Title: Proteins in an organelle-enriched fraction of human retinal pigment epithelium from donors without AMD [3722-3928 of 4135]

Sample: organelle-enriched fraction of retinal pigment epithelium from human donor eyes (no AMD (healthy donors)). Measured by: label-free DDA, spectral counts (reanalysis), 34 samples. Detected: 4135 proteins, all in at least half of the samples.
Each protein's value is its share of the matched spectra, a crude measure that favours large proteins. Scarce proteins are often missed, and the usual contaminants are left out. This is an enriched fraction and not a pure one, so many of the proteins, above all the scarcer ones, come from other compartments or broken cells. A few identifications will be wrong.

CNOT10 (CCR4-NOT transcription complex subunit 10): 26 ppm, found in 25 of 34, known location: cytoplasm and nucleus; SRD5A3 (Polyprenal reductase): 26 ppm, found in 24 of 34, known location: endoplasmic reticulum; ZDHHC24 (Probable palmitoyltransferase ZDHHC24): 26 ppm, found in 24 of 34, known location: membrane; EXOC6B (Exocyst complex component 6B): 26 ppm, found in 22 of 34; BST2 (Bone marrow stromal antigen 2): 26 ppm, found in 21 of 34, known location: Golgi and cell membrane; ETF1 (Eukaryotic peptide chain release factor subunit 1): 26 ppm, found in 22 of 34, known location: cytoplasm; PODXL (Podocalyxin): 26 ppm, found in 23 of 34, known location: apical cell membrane and cell projection; LSM1 (U6 snRNA-associated Sm-like protein LSm1): 26 ppm, found in 25 of 34, known location: cytoplasm and p-body; SHROOM2 (Protein Shroom2): 26 ppm, found in 25 of 34, known location: apical cell membrane and cell junction; SNAP25 (Synaptosomal-associated protein 25): 26 ppm, found in 17 of 34, known location: cytoplasm and perinuclear region.
RCBTB2 (RCC1 and BTB domain-containing protein 2): 26 ppm, found in 19 of 34, known location: cytoplasmic vesicle and secretory vesicle; PTPRD (Receptor-type tyrosine-protein phosphatase delta): 26 ppm, found in 19 of 34, known location: membrane; HDAC2 (Histone deacetylase 2): 26 ppm, found in 22 of 34, known location: nucleus and cytoplasm; FGB (Fibrinogen beta chain): 26 ppm, found in 22 of 34, known location: secreted; VMA12 (Vacuolar ATPase assembly protein VMA12): 26 ppm, found in 25 of 34, known location: cytoplasmic vesicle and copi-coated vesicle membrane; NHLRC3 (NHL repeat-containing protein 3): 26 ppm, found in 23 of 34, known location: secreted; USH2A (Usherin): 26 ppm, found in 25 of 34, known location: cell projection and stereocilium membrane; CHPF (Chondroitin sulfate synthase 2): 26 ppm, found in 23 of 34, known location: Golgi and cytoplasm; LBR (Delta(14)-sterol reductase LBR): 26 ppm, found in 25 of 34, known location: nucleus and endoplasmic reticulum; ARMC9 (LisH domain-containing protein ARMC9): 26 ppm, found in 21 of 34, known location: cytoplasm and cytoskeleton.
ISCA2 (Iron-sulfur cluster assembly 2 homolog, mitochondrial): 26 ppm, found in 23 of 34, known location: mitochondrion; TSN (Translin): 26 ppm, found in 22 of 34, known location: cytoplasm and nucleus; GTF2F1 (General transcription factor IIF subunit 1): 26 ppm, found in 20 of 34, known location: nucleus; CD163 (Scavenger receptor cysteine-rich type 1 protein M130): 26 ppm, found in 19 of 34, known location: secreted and cell membrane; ABHD2 (Monoacylglycerol lipase ABHD2): 26 ppm, found in 19 of 34, known location: cell projection and cilium; ABCA3 (Phospholipid-transporting ATPase ABCA3): 25 ppm, found in 24 of 34, known location: endosome and multivesicular body membrane; USP47 (Ubiquitin carboxyl-terminal hydrolase 47): 25 ppm, found in 20 of 34, known location: cytoplasm; ATP9A (Probable phospholipid-transporting ATPase IIA): 25 ppm, found in 24 of 34, known location: early endosome membrane and recycling endosome membrane; BROX (BRO1 domain-containing protein BROX): 25 ppm, found in 24 of 34, known location: nucleus; NUP62 (Nuclear pore glycoprotein p62): 25 ppm, found in 23 of 34, known location: nucleus and nuclear pore complex.
OVCA2 (Esterase OVCA2): 25 ppm, found in 24 of 34; DNAJB14 (DnaJ homolog subfamily B member 14): 25 ppm, found in 24 of 34, known location: endoplasmic reticulum and nucleus; RTN4IP1 (NAD(P)H oxidoreductase RTN4IP1, mitochondrial): 25 ppm, found in 19 of 34, known location: mitochondrion; RNASET2 (Ribonuclease T2): 25 ppm, found in 23 of 34, known location: secreted and lysosome; BUB3 (Mitotic checkpoint protein BUB3): 25 ppm, found in 20 of 34, known location: nucleus and chromosome; EIF2B1 (Translation initiation factor eIF2B subunit alpha): 25 ppm, found in 23 of 34, known location: cytoplasm and cytosol; PSPH (Phosphoserine phosphatase): 25 ppm, found in 24 of 34, known location: cytoplasm and cytosol; RGN (Regucalcin): 25 ppm, found in 24 of 34, known location: cytoplasm; SLC35B1 (Solute carrier family 35 member B1): 25 ppm, found in 24 of 34, known location: endoplasmic reticulum; DUSP6 (Dual specificity protein phosphatase 6): 25 ppm, found in 20 of 34, known location: cytoplasm.
FAM174A (Membrane protein FAM174A): 25 ppm, found in 21 of 34, known location: membrane; TSPAN3 (Tetraspanin-3): 25 ppm, found in 24 of 34, known location: membrane; WDR6 (tRNA (34-2'-O)-methyltransferase regulator WDR6): 25 ppm, found in 24 of 34, known location: cytoplasm; SRSF11 (Serine/arginine-rich splicing factor 11): 25 ppm, found in 24 of 34, known location: nucleus; CSK (Tyrosine-protein kinase CSK): 25 ppm, found in 23 of 34, known location: cytoplasm and cell membrane; SLCO1C1 (Solute carrier organic anion transporter family member 1C1): 25 ppm, found in 24 of 34, known location: cell membrane; LIMS1 (LIM and senescent cell antigen-like-containing domain protein 1): 25 ppm, found in 18 of 34, known location: cell junction and focal adhesion; SMG9 (Nonsense-mediated mRNA decay factor SMG9): 25 ppm, found in 24 of 34; GSS (Glutathione synthetase): 25 ppm, found in 21 of 34; NDUFA1 (NADH dehydrogenase [ubiquinone] 1 alpha subcomplex subunit 1): 25 ppm, found in 22 of 34, known location: mitochondrion.
ATG101 (Autophagy-related protein 101): 25 ppm, found in 24 of 34, known location: cytoplasm and preautophagosomal structure; VEZT (Vezatin): 25 ppm, found in 23 of 34, known location: cell membrane and cell projection; CUL3 (Cullin-3): 25 ppm, found in 19 of 34, known location: nucleus and Golgi; SNF8 (Vacuolar-sorting protein SNF8): 25 ppm, found in 24 of 34, known location: cytoplasm and endosome membrane; PLPP3 (Phospholipid phosphatase 3): 25 ppm, found in 23 of 34, known location: cell membrane and basolateral cell membrane; IFIT1 (Antiviral innate immune response effector IFIT1): 24 ppm, found in 18 of 34, known location: cytoplasm; PLCB4 (1-phosphatidylinositol 4,5-bisphosphate phosphodiesterase beta-4): 24 ppm, found in 23 of 34, known location: cell membrane; ITSN1 (Intersectin-1): 24 ppm, found in 22 of 34, known location: endomembrane system and synapse; SMIM1 (Small integral membrane protein 1): 24 ppm, found in 24 of 34, known location: cell membrane; MID1 (E3 ubiquitin-protein ligase Midline-1): 24 ppm, found in 19 of 34, known location: cytoplasm and cytoskeleton.
RNF150 (RING finger protein 150): 24 ppm, found in 24 of 34, known location: membrane; YIPF4 (Protein YIPF4): 24 ppm, found in 23 of 34, known location: Golgi; DNAJA4 (DnaJ homolog subfamily A member 4): 24 ppm, found in 23 of 34, known location: membrane; TMEM230 (Transmembrane protein 230): 24 ppm, found in 24 of 34, known location: membrane and Golgi; OGFR (Opioid growth factor receptor): 24 ppm, found in 19 of 34, known location: cytoplasm and nucleus; PPP6R3 (Serine/threonine-protein phosphatase 6 regulatory subunit 3): 24 ppm, found in 17 of 34, known location: cytoplasm and nucleus; TRAPPC14 (Trafficking protein particle complex subunit 14): 24 ppm, found in 22 of 34, known location: cytoplasm and cytoskeleton; SAFB (Scaffold attachment factor B1): 24 ppm, found in 18 of 34, known location: nucleus; DVL2 (Segment polarity protein dishevelled homolog DVL-2): 24 ppm, found in 20 of 34, known location: cell membrane and cytoplasm; ULK1 (Serine/threonine-protein kinase ULK1): 24 ppm, found in 20 of 34, known location: cytoplasm and cytosol.
PDPR (Pyruvate dehydrogenase phosphatase regulatory subunit, mitochondrial): 24 ppm, found in 21 of 34, known location: mitochondrion; WDR13 (WD repeat-containing protein 13): 24 ppm, found in 20 of 34, known location: nucleus; SPNS2 (Sphingosine-1-phosphate transporter SPNS2): 24 ppm, found in 21 of 34, known location: cell membrane and endosome membrane; COA1 (Cytochrome c oxidase assembly factor 1 homolog): 24 ppm, found in 23 of 34, known location: mitochondrion; LZTFL1 (Leucine zipper transcription factor-like protein 1): 24 ppm, found in 23 of 34, known location: cytoplasm; CTSL (Procathepsin L): 24 ppm, found in 23 of 34, known location: lysosome and apical cell membrane; NDUFAF5 (Arginine-hydroxylase NDUFAF5, mitochondrial): 24 ppm, found in 23 of 34, known location: mitochondrion; SRM (Spermidine synthase): 24 ppm, found in 23 of 34; PGP (Glycerol-3-phosphate phosphatase): 24 ppm, found in 23 of 34; GCAT (2-amino-3-ketobutyrate coenzyme A ligase, mitochondrial): 24 ppm, found in 18 of 34, known location: mitochondrion and nucleus.
PTBP3 (Polypyrimidine tract-binding protein 3): 24 ppm, found in 18 of 34; NUP35 (Nucleoporin NUP35): 24 ppm, found in 23 of 34, known location: nucleus and nuclear pore complex; HEPACAM (Hepatic and glial cell adhesion molecule): 24 ppm, found in 17 of 34, known location: cytoplasm and cell membrane; PHLPP2 (PH domain leucine-rich repeat-containing protein phosphatase 2): 23 ppm, found in 19 of 34, known location: cytoplasm and membrane; SUGT1 (Protein SGT1 homolog): 23 ppm, found in 20 of 34, known location: cytoplasm and nucleus; CBX3 (Chromobox protein homolog 3): 23 ppm, found in 22 of 34, known location: nucleus; NUDT4B (Diphosphoinositol polyphosphate phosphohydrolase NUDT4B): 23 ppm, found in 18 of 34, known location: cytoplasm; BMERB1 (bMERB domain-containing protein 1): 23 ppm, found in 23 of 34; LRIG2 (Leucine-rich repeats and immunoglobulin-like domains protein 2): 23 ppm, found in 23 of 34, known location: cell membrane and cytoplasm; ERCC2 (General transcription and DNA repair factor IIH helicase subunit XPD): 23 ppm, found in 23 of 34, known location: nucleus and cytoplasm.
NDUFAF6 (NADH dehydrogenase (ubiquinone) complex I, assembly factor 6): 23 ppm, found in 20 of 34, known location: mitochondrion and cytoplasm; TAF15 (TATA-binding protein-associated factor 2N): 23 ppm, found in 23 of 34, known location: nucleus and cytoplasm; WWP2 (NEDD4-like E3 ubiquitin-protein ligase WWP2): 23 ppm, found in 23 of 34, known location: nucleus; STAM2 (Signal transducing adapter molecule 2): 23 ppm, found in 22 of 34, known location: cytoplasm and early endosome membrane; CZIB (CXXC motif containing zinc binding protein): 23 ppm, found in 20 of 34; KCTD10 (BTB/POZ domain-containing adapter for CUL3-mediated RhoA degradation protein 3): 23 ppm, found in 23 of 34, known location: nucleus; UBA2 (SUMO-activating enzyme subunit 2): 23 ppm, found in 23 of 34, known location: cytoplasm and nucleus; BTN2A1 (Butyrophilin subfamily 2 member A1): 23 ppm, found in 22 of 34, known location: membrane; HLA-F (HLA class I histocompatibility antigen, alpha chain F): 23 ppm, found in 23 of 34, known location: cell membrane and early endosome membrane; UBE3A (Ubiquitin-protein ligase E3A): 23 ppm, found in 18 of 34, known location: cytoplasm and nucleus.
PDAP1 (28 kDa heat- and acid-stable phosphoprotein): 23 ppm, found in 23 of 34; HPS5 (BLOC-2 complex member HPS5): 23 ppm, found in 18 of 34, known location: cytoplasm and cytosol; IQSEC1 (IQ motif and SEC7 domain-containing protein 1): 23 ppm, found in 22 of 34, known location: cytoplasm and nucleus; HSPA4L (Heat shock 70 kDa protein 4L): 23 ppm, found in 21 of 34, known location: cytoplasm and nucleus; ETNK1 (Ethanolamine kinase 1): 23 ppm, found in 17 of 34, known location: cytoplasm; CISD3 (CDGSH iron-sulfur domain-containing protein 3, mitochondrial): 23 ppm, found in 22 of 34, known location: mitochondrion; QPRT (Nicotinate-nucleotide pyrophosphorylase [carboxylating]): 23 ppm, found in 20 of 34; DYNLT3 (Dynein light chain Tctex-type 3): 23 ppm, found in 23 of 34, known location: nucleus and cytoplasm; SHFL (Shiftless antiviral inhibitor of ribosomal frameshifting protein): 23 ppm, found in 22 of 34, known location: cytoplasm and nucleus; HRG (Histidine-rich glycoprotein): 23 ppm, found in 18 of 34, known location: secreted.
CHTF8 (Chromosome transmission fidelity protein 8 homolog): 23 ppm, found in 23 of 34, known location: nucleus; LMTK2 (Serine/threonine-protein kinase LMTK2): 23 ppm, found in 19 of 34, known location: membrane; ANKS1A (Ankyrin repeat and SAM domain-containing protein 1A): 23 ppm, found in 18 of 34, known location: cytoplasm and cell projection; LARP4B (La-related protein 4B): 23 ppm, found in 23 of 34, known location: cytoplasm and cytosol; FARS2 (Phenylalanine--tRNA ligase, mitochondrial): 23 ppm, found in 19 of 34, known location: mitochondrion; FAH (Fumarylacetoacetase): 23 ppm, found in 23 of 34; AIDA (Axin interactor, dorsalization-associated protein): 23 ppm, found in 22 of 34; PEX11A (Peroxisomal membrane protein 11A): 23 ppm, found in 22 of 34, known location: peroxisome; PCDHGB7 (Protocadherin gamma-B7): 23 ppm, found in 20 of 34, known location: cell membrane; TMEM147 (BOS complex subunit TMEM147): 23 ppm, found in 22 of 34, known location: endoplasmic reticulum and nucleus.
MAN1C1 (Mannosyl-oligosaccharide 1,2-alpha-mannosidase IC): 23 ppm, found in 20 of 34, known location: Golgi; CLDND1 (Claudin domain-containing protein 1): 22 ppm, found in 22 of 34, known location: cell junction and tight junction; HSPH1 (Heat shock protein 105 kDa): 22 ppm, found in 21 of 34, known location: cytoplasm; NFKB1 (Nuclear factor NF-kappa-B p105 subunit): 22 ppm, found in 17 of 34, known location: cytoplasm and nucleus; TSPAN9 (Tetraspanin-9): 22 ppm, found in 21 of 34, known location: membrane; TMSB4X (Thymosin beta-4): 22 ppm, found in 20 of 34, known location: cytoplasm and cytoskeleton; CTBP1 (C-terminal-binding protein 1): 22 ppm, found in 21 of 34, known location: cytoplasm and nucleus; PPP2R5E (Serine/threonine-protein phosphatase 2A 56 kDa regulatory subunit epsilon isoform): 22 ppm, found in 22 of 34, known location: cytoplasm; MPP1 (55 kDa erythrocyte membrane protein): 22 ppm, found in 22 of 34, known location: cell membrane and cell projection; ZFYVE21 (Zinc finger FYVE domain-containing protein 21): 22 ppm, found in 18 of 34, known location: cell junction and focal adhesion.
AGA (N(4)-(beta-N-acetylglucosaminyl)-L-asparaginase): 22 ppm, found in 22 of 34, known location: lysosome; BLOC1S3 (Biogenesis of lysosome-related organelles complex 1 subunit 3): 22 ppm, found in 22 of 34, known location: cytoplasm; SCD5 (Stearoyl-CoA desaturase 5): 22 ppm, found in 20 of 34, known location: endoplasmic reticulum; SPRYD4 (SPRY domain-containing protein 4): 22 ppm, found in 20 of 34; CRACD (Capping protein-inhibiting regulator of actin dynamics): 22 ppm, found in 17 of 34, known location: cytoplasm and cytosol; WDR19 (WD repeat-containing protein 19): 22 ppm, found in 18 of 34, known location: cell projection and cilium; FAM219B (Protein FAM219B): 22 ppm, found in 22 of 34; NEGR1 (Neuronal growth regulator 1): 22 ppm, found in 22 of 34, known location: cell membrane; KMT2A (Histone-lysine N-methyltransferase 2A): 22 ppm, found in 22 of 34, known location: nucleus; TMEM186 (Transmembrane protein 186): 22 ppm, found in 22 of 34, known location: mitochondrion.
TRIM56 (E3 ubiquitin-protein ligase TRIM56): 22 ppm, found in 18 of 34, known location: cytoplasm; SRSF5 (Serine/arginine-rich splicing factor 5): 22 ppm, found in 20 of 34, known location: nucleus; SPATA31H1 (Spermatogenesis-associated protein 31H1): 22 ppm, found in 22 of 34; C2CD5 (C2 domain-containing protein 5): 22 ppm, found in 20 of 34, known location: cytoplasmic vesicle membrane and cytoplasm; COPS6 (COP9 signalosome complex subunit 6): 22 ppm, found in 20 of 34, known location: nucleus and cytoplasm; SETD7 (Histone-lysine N-methyltransferase SETD7): 22 ppm, found in 20 of 34, known location: nucleus and chromosome; FRYL (Protein furry homolog-like): 22 ppm, found in 18 of 34; CRYZL1 (Quinone oxidoreductase-like protein 1): 22 ppm, found in 22 of 34, known location: early endosome; PORCN (Protein-serine O-palmitoleoyltransferase porcupine): 22 ppm, found in 22 of 34, known location: endoplasmic reticulum; PEX26 (Peroxisome assembly protein 26): 21 ppm, found in 21 of 34, known location: peroxisome.
PDZD11 (PDZ domain-containing protein 11): 21 ppm, found in 22 of 34, known location: secreted and cytoplasm; TIMM21 (Mitochondrial import inner membrane translocase subunit Tim21): 21 ppm, found in 22 of 34, known location: mitochondrion; PLEKHG3 (Pleckstrin homology domain-containing family G member 3): 21 ppm, found in 20 of 34, known location: cytoplasm and cytoskeleton; NOL3 (Nucleolar protein 3): 21 ppm, found in 22 of 34, known location: nucleus and nucleolus; MRPL52 (Large ribosomal subunit protein mL52): 21 ppm, found in 22 of 34, known location: mitochondrion; CEP44 (Centrosomal protein of 44 kDa): 21 ppm, found in 18 of 34, known location: cytoplasm and cytoskeleton; KLC2 (Kinesin light chain 2): 21 ppm, found in 21 of 34, known location: cytoplasm and cytoskeleton; SLC44A3 (Choline transporter-like protein 3): 21 ppm, found in 21 of 34, known location: membrane; HIP1 (Huntingtin-interacting protein 1): 21 ppm, found in 21 of 34, known location: cytoplasm and nucleus; GCC2 (GRIP and coiled-coil domain-containing protein 2): 21 ppm, found in 19 of 34, known location: cytoplasm and Golgi.
ASXL1 (Polycomb group protein ASXL1): 21 ppm, found in 22 of 34, known location: nucleus; AKTIP (AKT-interacting protein): 21 ppm, found in 21 of 34, known location: cytoplasm and cell membrane; MOCS3 (Adenylyltransferase and sulfurtransferase MOCS3): 21 ppm, found in 17 of 34, known location: cytoplasm and cytosol; SCYL3 (Protein-associating with the carboxyl-terminal domain of ezrin): 21 ppm, found in 19 of 34, known location: cytoplasm and Golgi; KIF3A (Kinesin-like protein KIF3A): 21 ppm, found in 20 of 34, known location: cytoplasm and cytoskeleton; TRIM38 (E3 ubiquitin-protein ligase TRIM38): 21 ppm, found in 21 of 34, known location: cytoplasm; NFX1 (Transcriptional repressor NF-X1): 21 ppm, found in 20 of 34, known location: nucleus; CYSTM1 (Cysteine-rich and transmembrane domain-containing protein 1): 21 ppm, found in 21 of 34, known location: membrane; PTPN11 (Tyrosine-protein phosphatase non-receptor type 11): 21 ppm, found in 17 of 34, known location: cytoplasm and nucleus; PPP1R14D (Protein phosphatase 1 regulatory subunit 14D): 21 ppm, found in 21 of 34, known location: cytoplasm.
GNG10 (Guanine nucleotide-binding protein G(I)/G(S)/G(O) subunit gamma-10): 21 ppm, found in 21 of 34, known location: cell membrane; CNST (Consortin): 21 ppm, found in 21 of 34, known location: cell membrane and Golgi; SLC25A14 (Brain mitochondrial carrier protein 1): 21 ppm, found in 21 of 34, known location: mitochondrion; XXYLT1 (Xyloside xylosyltransferase 1): 21 ppm, found in 20 of 34, known location: endoplasmic reticulum; GSK3A (Glycogen synthase kinase-3 alpha): 21 ppm, found in 21 of 34; LMO7 (LIM domain only protein 7): 21 ppm, found in 21 of 34; PALLD (Palladin): 21 ppm, found in 21 of 34, known location: cytoplasm and cytoskeleton; DIAPH2 (Protein diaphanous homolog 2): 21 ppm, found in 19 of 34, known location: cytoplasm and cytosol; TRIOBP (TRIO and F-actin-binding protein): 21 ppm, found in 21 of 34, known location: nucleus and cytoplasm; ZYG11B (Protein zyg-11 homolog B): 21 ppm, found in 21 of 34, known location: cytoplasm.
TIMM22 (Mitochondrial import inner membrane translocase subunit Tim22): 21 ppm, found in 21 of 34, known location: mitochondrion; GPR108 (Protein GPR108): 21 ppm, found in 21 of 34, known location: Golgi; MGARP (Protein MGARP): 21 ppm, found in 21 of 34, known location: mitochondrion; SYMPK (Symplekin): 20 ppm, found in 21 of 34, known location: cytoplasm and cytoskeleton; FRMD4A (FERM domain-containing protein 4A): 20 ppm, found in 21 of 34, known location: cytoplasm and cytoskeleton; GALE (UDP-glucose 4-epimerase): 20 ppm, found in 19 of 34; FDX2 (Ferredoxin-2, mitochondrial): 20 ppm, found in 21 of 34, known location: mitochondrion; SNRPA1 (U2 small nuclear ribonucleoprotein A'): 20 ppm, found in 21 of 34, known location: nucleus; DNAH5 (Dynein axonemal heavy chain 5): 20 ppm, found in 21 of 34, known location: cytoplasm and cytoskeleton; IFITM10 (Interferon-induced transmembrane protein 10): 20 ppm, found in 19 of 34, known location: cell membrane.
PPP2R5A (Serine/threonine-protein phosphatase 2A 56 kDa regulatory subunit alpha isoform): 20 ppm, found in 21 of 34, known location: cytoplasm and nucleus; BORCS7 (BLOC-1-related complex subunit 7): 20 ppm, found in 19 of 34, known location: lysosome; GMPR2 (GMP reductase 2): 20 ppm, found in 21 of 34; AKT1 (RAC-alpha serine/threonine-protein kinase): 20 ppm, found in 21 of 34, known location: cytoplasm and nucleus; WWP1 (NEDD4-like E3 ubiquitin-protein ligase WWP1): 20 ppm, found in 21 of 34, known location: cytoplasm and cell membrane; SGTA (Small glutamine-rich tetratricopeptide repeat-containing protein alpha): 20 ppm, found in 21 of 34, known location: cytoplasm and nucleus; ZDHHC4 (Palmitoyltransferase ZDHHC4): 20 ppm, found in 21 of 34, known location: endoplasmic reticulum and Golgi; SF3A2 (Splicing factor 3A subunit 2): 20 ppm, found in 19 of 34, known location: nucleus; MAP7D1 (MAP7 domain-containing protein 1): 20 ppm, found in 21 of 34, known location: cytoplasm and cytoskeleton; ZNF578 (Zinc finger protein 578): 20 ppm, found in 21 of 34, known location: nucleus.
MARCHF6 (E3 ubiquitin-protein ligase MARCHF6): 20 ppm, found in 21 of 34, known location: endoplasmic reticulum; ZFP36L2 (mRNA decay activator protein ZFP36L2): 20 ppm, found in 21 of 34, known location: nucleus and cytoplasm; RCC1L (RCC1-like G exchanging factor-like protein): 20 ppm, found in 21 of 34, known location: mitochondrion; SMARCA5 (SWI/SNF-related matrix-associated actin-dependent regulator of chromatin subfamily A member 5): 20 ppm, found in 21 of 34, known location: nucleus and chromosome; LRRN1 (Leucine-rich repeat neuronal protein 1): 20 ppm, found in 21 of 34, known location: membrane; EFHD2 (EF-hand domain-containing protein D2): 20 ppm, found in 21 of 34, known location: membrane raft; DEK (Protein DEK): 20 ppm, found in 21 of 34, known location: nucleus.